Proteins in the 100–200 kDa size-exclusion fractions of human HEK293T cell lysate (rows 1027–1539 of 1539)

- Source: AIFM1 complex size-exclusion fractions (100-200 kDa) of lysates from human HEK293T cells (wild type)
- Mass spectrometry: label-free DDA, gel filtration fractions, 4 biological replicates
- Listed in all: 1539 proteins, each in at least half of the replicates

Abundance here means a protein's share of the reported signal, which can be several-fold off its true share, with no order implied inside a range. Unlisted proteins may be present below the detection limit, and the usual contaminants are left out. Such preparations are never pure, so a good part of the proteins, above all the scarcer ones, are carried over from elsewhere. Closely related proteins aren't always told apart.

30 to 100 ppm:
AAK1 [Q2M2I8]; ABCD3 [P28288]; ABCF1 [Q8NE71]; ABHD12 [Q8N2K0]; ACAP2 [Q15057]; ACIN1 [Q9UKV3]; ACP2 [P11117]; ADD2 [P35612]; ADGRL2 [O95490]; ADPGK [Q9BRR6]; ADSL [P30566].
AHCYL2 [Q96HN2]; AKAP1 [Q92667]; ANK2 [Q01484]; ANKRD17 [O75179]; AP3B1 [O00203]; APBB1 [O00213]; APLP2 [Q06481]; APP [P05067]; ARAP1 [Q96P48]; ARFGAP2 [Q8N6H7]; ARHGAP35 [Q9NRY4].
ARHGEF2 [Q92974]; ARMCX3 [Q9UH62]; ARNT/ARNT2 [P27540]; ASF1A/ASF1B [Q9Y294]; ASH2L [Q9UBL3]; ASNS [P08243]; ATAD3A [Q9NVI7]; ATG16L1 [Q676U5]; ATG7 [O95352]; ATP2B4 [P23634]; ATP6V1D [Q9Y5K8].
ATP6V1F [Q16864]; BABAM1 [Q9NWV8]; BAX [Q07812]; BCR [P11274]; BLOC1S4 [Q9NUP1]; BRAT1 [Q6PJG6]; BRCC3 [P46736]; BRF1 [Q92994]; BSDC1 [Q9NW68]; BUB1B [O60566]; CAMK2D/CAMK2G [Q13557].
CASC3 [O15234]; CBX3 [Q13185]; CCDC32 [Q9BV29]; CDC42EP1 [Q00587]; CDK1 [P06493]; CDK7 [P50613]; CEP43 [O95684]; CERS2 [Q96G23]; CHERP [Q8IWX8]; CHMP5 [Q9NZZ3]; CIAO2B [Q9Y3D0].
CLP1 [Q92989]; CMTR1 [Q8N1G2]; CNOT3 [O75175]; COLGALT1 [Q8NBJ5]; COMMD8 [Q9NX08]; COMTD1 [Q86VU5]; COPG1 [Q9Y678]; CORO1A [P31146]; COX7A2 [P14406]; CPSF2 [Q9P2I0]; CPT1A [P50416].
CRELD1 [Q96HD1]; CROCC [Q5TZA2]; CSTF1 [Q05048]; CSTF2T [Q9H0L4]; CWC15 [Q9P013]; CYB5R3 [P00387]; DACH1 [Q9UI36]; DAG1 [Q14118]; DDA1 [Q9BW61]; DDR2 [Q16832]; DDRGK1 [Q96HY6].
DDX6 [P26196]; DENND4C [Q5VZ89]; DERPC [P0CG12]; DIAPH3 [Q9NSV4]; DNAJB1 [P25685]; DRG1 [Q9Y295]; DTL [Q9NZJ0]; DVL2 [O14641]; DYNLRB1/DYNLRB2 [Q9NP97]; EGFR [P00533]; EI24 [O14681].
EIF2B2 [P49770]; EMC10 [Q5UCC4]; EMC4 [Q5J8M3]; EML4 [Q9HC35]; ENPP1 [P22413]; EPHA7/EPHA6 [Q15375]; EPN1 [Q9Y6I3]; ERCC2 [P18074]; ERMP1 [Q7Z2K6]; EXOSC2 [Q13868]; EXOSC5 [Q9NQT4].
EXOSC9 [Q06265]; F8A1 [P23610]; FAR1 [Q8WVX9]; FBXO30 [Q8TB52]; FLII [Q13045]; FOXK2 [Q01167]; FOXO3 [O43524]; FOXP1 [Q9H334]; FOXRED2 [Q8IWF2]; FTL [P02792]; GAK [O14976].
GATB [O75879]; GATC [O43716]; GEMIN5 [Q8TEQ6]; GGA3 [Q9NZ52]; GMPR2 [Q9P2T1]; GNAS [P63092]; GNPDA1 [P46926]; GORASP2 [Q9H8Y8]; GTF2A1 [P52655]; GUSB [P08236]; H2AC20/H2AC18 [Q16777].
H4C1 [P62805]; HACL1 [Q9UJ83]; HELLS [Q9NRZ9]; HLTF [Q14527]; HMGN5 [P82970]; HNRNPAB [Q99729]; HSP90AB2P [Q58FF8]; HTT [P42858]; HUWE1 [Q7Z6Z7]; HYPK [Q9NX55]; IARS1 [P41252].
ILF3 [Q12906]; INIP [Q9NRY2]; INPPL1 [O15357]; INTS14 [Q96SY0]; IPO8 [O15397]; IPO9 [Q96P70]; IRF2BPL [Q9H1B7]; ITGA5 [P08648]; IVNS1ABP [Q9Y6Y0]; JMJD6 [Q6NYC1]; KCTD9 [Q7L273].
KIF1A [Q12756]; KIF4A [O95239]; LAMTOR1 [Q6IAA8]; LARS1 [Q9P2J5]; LRWD1 [Q9UFC0]; LSG1 [Q9H089]; LSM14A [Q8ND56]; LZTFL1 [Q9NQ48]; MAGED1 [Q9Y5V3]; MARCHF5 [Q9NX47]; MAT2B [Q9NZL9].
MBNL1 [Q9NR56]; MCRIP1 [C9JLW8]; MED15 [Q96RN5]; MFF [Q9GZY8]; MIER1 [Q8N108]; MSN [P26038]; MTREX [P42285]; MZT2B/MZT2A [Q6NZ67]; N4BP1 [O75113]; NACC1 [Q96RE7]; NCLN [Q969V3].
NDUFAF1 [Q9Y375]; NDUFS1 [P28331]; NDUFS7 [O75251]; NEURL3 [Q96EH8]; NFKB1 [P19838]; NOMO2/NOMO1/NOMO3 [Q5JPE7]; NSRP1 [Q9H0G5]; PARN [O95453]; PBX1 [P40424]; PBX2 [P40425]; PDIA3 [P30101].
PDLIM5 [Q96HC4]; PDS5B [Q9NTI5]; PES1 [O00541]; PFDN2 [Q9UHV9]; PHB2 [Q99623]; PHF10 [Q8WUB8]; PHF23 [Q9BUL5]; PICALM [Q13492]; PIGK [Q92643]; PLOD1 [Q02809]; POLE2 [P56282].
POLR1C [O15160]; POLR2E [P19388]; POU2F1 [P14859]; PPP2R5D [Q14738]; PPP3CA [Q08209]; PPP4C [P60510]; PPP4R3A/PPP4R3B [Q6IN85]; PPP6C [O00743]; PRKD2 [Q9BZL6]; PRPF39 [Q86UA1]; PRPS2 [P11908].
PRRC2A [P48634]; PSMD10 [O75832]; PTGFRN [Q9P2B2]; PTPN23 [Q9H3S7]; PTPRF [P10586]; PUM2 [Q8TB72]; PUS7 [Q96PZ0]; QARS1 [P47897]; QPRT [Q15274]; QRSL1 [Q9H0R6]; QSOX2 [Q6ZRP7].
RAF1 [P04049]; RBM39 [Q14498]; RETREG3 [Q86VR2]; RNF167 [Q9H6Y7]; RPL10/RPL10L [P27635]; RPL23A [P62750]; RPL31 [P62899]; RPS26P11/RPS26 [Q5JNZ5]; RPS29 [P62273]; RPS3A [P61247]; RPS5 [P46782].
RPS8 [P62241]; RRP1 [P56182]; RTN4 [Q9NQC3]; SAMD4B [Q5PRF9]; SARS1 [P49591]; SBNO1/SBNO2 [A3KN83]; SCARB2 [Q14108]; SCML2 [Q9UQR0]; SEC16A [O15027]; SEC24A [O95486]; SEL1L [Q9UBV2].
SELENOF [O60613]; SEPTIN6 [Q14141]; SF3A2 [Q15428]; SF3B1 [O75533]; SF3B3 [Q15393]; SH3BP1/BARGIN [Q9Y3L3]; SIPA1 [Q96FS4]; SLC25A1 [P53007]; SLC39A10 [Q9ULF5]; SLC4A1AP [Q9BWU0]; SLC7A1 [P30825].
SNRPD1 [P62314]; SNRPE [P62304]; SNRPF [P62306]; SPAG9/MAPK8IP3 [O60271]; SREK1 [Q8WXA9]; SRGAP2/SRGAP2B/SRGAP2C [O75044]; SRP54 [P61011]; STIM1 [Q13586]; STK10 [O94804]; STOML2 [Q9UJZ1]; STRN4 [Q9NRL3].
STX12 [Q86Y82]; SUSD5 [O60279]; TAOK1 [Q7L7X3]; TBC1D4 [O60343]; TCEAL1 [Q15170]; TDRKH [Q9Y2W6]; TIMM10 [P62072]; TIMM13 [Q9Y5L4]; TIMM50 [Q3ZCQ8]; TIMM8A [O60220]; TM9SF2 [Q99805].
TMEM123 [Q8N131]; TMEM192 [Q8IY95]; TMEM209 [Q96SK2]; TMTC3 [Q6ZXV5]; TMX1 [Q9H3N1]; TRIM33 [Q9UPN9]; TRMT112 [Q9UI30]; TSEN2 [Q8NCE0]; TTK [P33981]; TTN [Q8WZ42]; TUBA1A/TUBA3D/TUBA3C/… [Q71U36].
TUBA1C [Q9BQE3]; TUBB2B [Q9BVA1]; TUBGCP2 [Q9BSJ2]; UBA1 [P22314]; UBA2 [Q9UBT2]; UBE3C [Q15386]; UBL7 [Q96S82]; UBQLN4 [Q9NRR5]; UFD1 [Q92890]; UFL1 [O94874]; USP11 [P51784].
VBP1 [P61758]; VCPIP1 [Q96JH7]; VPS29 [Q9UBQ0]; VPS37B [Q9H9H4]; WASF2 [Q9Y6W5]; WASL [O00401]; WIPF1 [O43516]; XPO7 [Q9UIA9]; XRCC4 [Q13426]; YME1L1 [Q96TA2]; YWHAH [Q04917].
YWHAZ [P63104]; YY1 [P25490]; ZC3H7A [Q8IWR0]; ZMIZ2/ZMIZ1 [Q8NF64]; ZNF24 [P17028]; ZNF598 [Q86UK7].

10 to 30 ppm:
ABI2 [Q9NYB9]; ABRAXAS2 [Q15018]; ACADVL [P49748]; ADAM17 [P78536]; AIMP1 [Q12904]; ANKHD1 [Q8IWZ3]; ANO6 [Q4KMQ2]; AP3M1 [Q9Y2T2]; ARFGAP3 [Q9NP61]; ARFIP1 [P53367]; ATXN10 [Q9UBB4]; AUTS2 [Q8WXX7]; B4GALT3 [O60512]; BCS1L [Q9Y276]; BRD3 [Q15059]; BTAF1 [O14981]; C19orf53 [Q9UNZ5]; CACYBP [Q9HB71]; CDC123 [O75794]; CDK5RAP3 [Q96JB5]; CKAP5 [Q14008]; CNNM3 [Q8NE01]; COMMD9 [Q9P000]; CPVL [Q9H3G5]; DARS1 [P14868]; DCAF16 [Q9NXF7]; DCAF6 [Q58WW2]; DDHD2 [O94830]; DERL2 [Q9GZP9]; DICER1 [Q9UPY3].
DNAJC11 [Q9NVH1]; DNM1 [Q05193]; DTNBP1 [Q96EV8]; EDC4 [Q6P2E9]; EDRF1 [Q3B7T1]; EFL1 [Q7Z2Z2]; EFNB1 [P98172]; EIF2A [Q9BY44]; EIF3F [O00303]; EIF4E [P06730]; ELF1 [P32519]; EPHA4 [P54764]; ESS2 [Q96DF8]; EYA3/EYA1/EYA4 [Q99504]; FAU [P62861]; FXR1 [P51114]; FXR2 [P51116]; GABPA [Q06546]; GIGYF2 [Q6Y7W6]; GTPBP1 [O00178]; HGH1 [Q9BTY7]; IP6K1 [Q92551]; IRAK1 [P51617]; ITGAV [P06756]; KAT7 [O95251]; KCTD15 [Q96SI1]; KDM3A [Q9Y4C1]; KDM4A [O75164]; KHDC4 [Q7Z7F0]; KIF2A [O00139].
KIF3A [Q9Y496]; KXD1 [Q9BQD3]; LARP7 [Q4G0J3]; LEMD2 [Q8NC56]; LRATD2 [Q96KN1]; MAGED4 [Q96JG8]; MAML1 [Q92585]; MAPK7 [Q13164]; MCAM [P43121]; ME1/ME3 [P48163]; MMS19 [Q96T76]; MORC3 [Q14149]; MTCH1 [Q9NZJ7]; MYH9 [P35579]; NAA35 [Q5VZE5]; NAPA [P54920]; NCKIPSD [Q9NZQ3]; NDE1/NDEL1 [Q9NXR1]; NDUFAF4 [Q9P032]; NFATC3/NFATC2/NFATC1 [Q12968]; NOP14 [P78316]; NPC1 [O15118]; NRDE2 [Q9H7Z3]; PABPC1 [P11940]; PAIP1 [Q9H074]; PBXIP1 [Q96AQ6]; PCBP2/PCBP3 [Q15366]; PDCD2 [Q16342]; PDIA6 [Q15084]; PELO [Q9BRX2].
PFDN1 [O60925]; PI4KA [P42356]; PIAS1 [O75925]; PIGS [Q96S52]; PLXNB2 [O15031]; POLE4 [Q9NR33]; PPIL1 [Q9Y3C6]; PPP2R5E [Q16537]; PPP5C [P53041]; PRIM1 [P49642]; PRIM2 [P49643]; PSIP1 [O75475]; PSMD12 [O00232]; PSMD3 [O43242]; PSME1 [Q06323]; PSMG2 [Q969U7]; PSMG3 [Q9BT73]; RACK1 [P63244]; RBM3 [P98179]; REPS1 [Q96D71]; RHOT1 [Q8IXI2]; RMC1 [Q96DM3]; RPA2 [P15927]; RPA3 [P35244]; RPAP1 [Q9BWH6]; RPL3 [P39023]; RPL37 [P61927]; RPL9 [P32969]; RPLP0 [P05388]; RPLP1 [P05386].
RPS16 [P62249]; SCAMP1 [O15126]; SCYL2 [Q6P3W7]; SEC13 [P55735]; SEC24D [O94855]; SEC31A [O94979]; SEC61B [P60468]; SF3B2 [Q13435]; SKA1 [Q96BD8]; SLC27A4 [Q6P1M0]; SLC5A6 [Q9Y289]; SNAPIN [O95295]; SNRPA [P09012]; SNX4 [O95219]; SPINDOC [Q9BUA3]; SPTLC2 [O15270]; STK11IP [Q8N1F8]; STMN1 [P16949]; SUPT7L [O94864]; SYNCRIP [O60506]; TAB2 [Q9NYJ8]; TARS2 [Q9BW92]; TIMM10B [Q9Y5J6]; TIMM23 [O14925]; TIMM8B [Q9Y5J9]; TMA16 [Q96EY4]; TMOD3 [Q9NYL9]; TMX4 [Q9H1E5]; TOLLIP [Q9H0E2]; TOM1 [O60784].
TPBG [Q13641]; TPD52L2 [O43399]; TRIM4 [Q9C037]; TSEN34 [Q9BSV6]; TUBG2/TUBG1 [Q9NRH3]; TUSC1 [Q2TAM9]; TXNDC15 [Q96J42]; UBAC1 [Q9BSL1]; UCKL1 [Q9NWZ5]; UFSP2 [Q9NUQ7]; UNC13B [O14795]; UNKL [Q9H9P5]; UPF2 [Q9HAU5]; USP28 [Q96RU2]; VPS33B [Q9H267]; WIPF2 [Q8TF74]; XIAP [P98170]; ZC3H14 [Q6PJT7]; ZC3H15 [Q8WU90]; ZFPL1 [O95159].

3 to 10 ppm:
ACTB [P60709]; ALDH1A2 [O94788]; AMDHD2 [Q9Y303]; AVEN [Q9NQS1]; BCAS2 [O75934]; C8orf33 [Q9H7E9]; CCNB1 [P14635]; CRTC2 [Q53ET0]; DCP1B [Q8IZD4]; DNAJB14 [Q8TBM8]; GET3 [O43681]; GGCX [P38435]; IQSEC1 [Q6DN90].
MED23 [Q9ULK4]; MSI2 [Q96DH6]; NAA38 [Q9BRA0]; NDUFA13 [Q9P0J0]; NRDC [O43847]; NUP133 [Q8WUM0]; PARVA/PARVB [Q9NVD7]; PHKG2 [P15735]; PKNOX1 [P55347]; PRPF3 [O43395]; PRPF40A [O75400]; RARS1 [P54136]; RBM27 [Q9P2N5].
RPS3 [P23396]; SDF2 [Q99470]; SKP1 [P63208]; SURF4 [O15260]; TMEM214 [Q6NUQ4]; UBP1 [Q9NZI7].

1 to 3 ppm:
ASCC1 [Q8N9N2]; BZW2 [Q9Y6E2]; COMMD3 [Q9UBI1]; LSM1 [O15116]; MIS18BP1 [Q6P0N0]; PSMG4 [Q5JS54]; RNF2 [Q99496]; STX16 [O14662].